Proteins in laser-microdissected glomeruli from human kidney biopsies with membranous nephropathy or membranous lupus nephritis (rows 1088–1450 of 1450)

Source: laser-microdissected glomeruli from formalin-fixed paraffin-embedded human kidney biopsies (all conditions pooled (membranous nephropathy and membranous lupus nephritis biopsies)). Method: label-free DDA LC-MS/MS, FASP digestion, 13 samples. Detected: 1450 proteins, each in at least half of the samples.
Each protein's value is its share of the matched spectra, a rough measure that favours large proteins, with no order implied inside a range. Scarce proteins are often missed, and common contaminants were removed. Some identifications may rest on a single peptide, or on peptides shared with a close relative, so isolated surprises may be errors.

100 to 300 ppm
• CPA1
• ECI1
• EIF3E
• KARS1
• NTN4
• OAS2
• QDPR
• RPL29
• SHROOM3
• SPP2
• TRIP6
• TXNL1

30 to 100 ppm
• ABCF1
• ABHD14B
• ABLIM2
• ACADS
• ACLY
• ACO1
• ACOT13
• ACOT9
• ADAM10
• ADK
• AFAP1L2
• AGFG1
• AGT
• AHCYL1/AHCYL2
• AKR1B1
• AKR1C3
• ALAD
• ALDH16A1
• ALDH1A2
• ALDH3A2
• ANGPTL4
• ANGPTL6
• ANK1
• AP2M1
• AP3B1
• APEH
• APOA5
• APOD
• APOL1
• ARHGEF17
• ARPC1A
• ARPC5L
• ASL
• ATP2A3
• ATP5ME
• ATP6V1H
• BACH1
• BASP1
• BCAP31
• BDH2
• BPNT1
• BRMS1L
• BUB3
• C1orf198
• C1QA
• C1S
• CALB1
• CAPG
• CBX3
• CCDC22
• CCDC50
• CCDC7
• CCDC85C
• CD36
• CD9
• CDC37
• CDC42BPA
• CDC5L
• CDK14/CDK9/CDK6
• CEACAM5/CEACAM1
• CFHR3
• CFL2
• CHMP2A
• CHST13
• CLEC3B
• CLEC4M/CD209
• COASY
• COL1A1
• COL1A2
• COMMD9
• COPS5
• COX6B1
• COX7A2
• CPNE1
• CPNE3
• CPQ
• CPXM1
• CRKL
• CRYL1
• CSNK2A1/CSNK2A3
• CYC1
• CYP11B2
• DAAM2
• DAB2
• DDC
• DDX19A/DDX19B
• DENND5B
• DNAJB5
• DTNB
• DYNC1LI1
• DYNLRB2/DYNLRB1
• ECHDC1
• EEF1E1
• EFEMP1
• EFTUD2
• EIF2S2
• EIF3B
• EIF3H
• EIF3I
• EIF3J
• EIF3L
• EIF4G1
• EIF6
• EML2
• ERGIC1
• ERH
• ERO1A
• ESAM
• FAH
• FARSA
• FARSB
• FAU
• FKBP2
• FKBP3
• FKBP9
• FLII
• FLYWCH2
• FYCO1
• G3BP1
• G6PD
• GALK1
• GAS2
• GBF1
• GFAP
• GGCT
• GIMAP1
• GJA5
• GLG1
• GLRX
• GLS
• GNAI1
• GNAI3
• GNAO1
• GNAQ
• GNG12
• GNPDA1
• GPD2
• GPHN
• GPNMB
• GPS1
• GSS
• GSTK1
• GSTM2
• GYG1
• H2BC1
• HDGF
• HDGFL2
• HIBADH
• HIBCH
• HIVEP3
• HNRNPAB
• HNRNPDL
• HTRA1
• IARS2
• IDH3A
• IFI16
• IFIT3
• IFITM1/IFITM3/IFITM2
• IGHV3-23/IGHV3-30/IGHV3-30-5
• IGLV1-47
• IPO5
• IST1
• ITGA2
• KBTBD11
• KGD4
• LBP
• LCP1
• LEKR1
• LGALS8
• LTBP1
• LUC7L2
• MAGED2
• MAOA
• MAOB
• MAP2
• MAPK1IP1L
• MAPK3
• MARCKS
• MAT2B
• MCAM
• MFAP2
• MGP
• MLEC
• MOGS
• MOV10
• MPST
• MTCH2
• MTPN
• MXRA7
• NADSYN1
• NAGK
• NAP1L1
• NAP1L4
• NARS1
• NDRG1
• NDUFA4
• NDUFB4
• NDUFS5
• NDUFS6
• NDUFV2
• NECTIN2
• NIPSNAP1
• NIPSNAP3A
• NME3
• NOM1
• NOP56
• NQO2
• NRGN
• NRP1
• NUCB2
• NUP205
• OAS3
• OCIAD1
• OPTN
• OSTF1
• OTUB1
• PAIP1
• PAXX
• PC
• PCCB
• PCDHB13
• PDCD10
• PHACTR4
• PHPT1
• PLPP1
• PLXNB2
• PML
• PNPO
• POLR2H
• PPA1
• PPFIBP1/PPFIBP2
• PRCP
• PRDX4
• PRKACA/PRKACB
• PRKAR2B
• PRKRA
• PRMT1
• PRPF8
• PSMB10
• PSMB4
• PSMC4
• PSMD8
• PSMF1
• PTGR1
• PUF60
• PXN
• PYM1
• QPRT
• RAB21
• RAB5B
• RALB
• RANBP1
• RAP2B/RAP2C
• RASSF8
• RBBP4/RBBP7
• RBM14
• RBM39
• RCSD1
• RIDA
• RO60
• RPL18A
• RPL19
• RPL23
• RPL28
• RPL3
• RPL38
• RPL5
• RPL8
• RPS21
• S100A13
• SAMM50
• SARNP
• SCAMP3
• SCD5
• SDHB
• SEC61A1
• SEMA3B
• SF1
• SH3BGRL3
• SHANK3
• SIAE
• SIRPA/SIRPB1
• SLC25A12/SLC25A13
• SLC25A6
• SLMAP
• SNRNP200
• SNRNP70
• SNRPB/SNRPN
• SNRPE
• SNRPF
• SNX27
• SNX5
• SORBS1
• SORT1
• SPAG9
• SPG21
• SPTA1
• SRP14
• SRP72
• SRP9
• SRPRB
• SRSF4/SRSF5/SRSF6
• SSBP1
• SSR4
• STAG2
• STIM1
• SUCLA2
• SUMO3/SUMO2/SUMO4
• SWAP70
• SYT10
• TADA2B
• TAP2
• TARS1
• TAX1BP3
• TCEAL3
• TCERG1
• TDRD15
• TMED10
• TMED7
• TMEM205
• TMEM30A
• TMX1
• TPR
• TRA2B
• TRIM23
• TRIM4
• TRUB2
• TST
• TUBGCP5
• TXLNA
• TXNDC5
• UCHL3
• UFC1
• UNC45A
• UQCRB
• UQCRFS1
• UQCRQ
• VAMP5
• VDAC3
• VKORC1
• VMA22
• VN1R5
• VPS26B
• VPS29
• VPS4A
• VPS4B/FIGNL1/VPS4A
• VTI1A
• WASF2
• YBX3
• ZC3H4
• ZNF268